== MGAL_10B044968 – Septin, Mytilus galloprovincialis ==

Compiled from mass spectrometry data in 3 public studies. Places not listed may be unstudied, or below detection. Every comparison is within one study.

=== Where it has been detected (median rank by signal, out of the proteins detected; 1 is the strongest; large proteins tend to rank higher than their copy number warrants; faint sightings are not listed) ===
- gill  no. 450 of 3600 (1 study)
- hemocytes  no. 300 of 1100 (1 study)
- oocytes  no. 1700 of 2700 (1 study)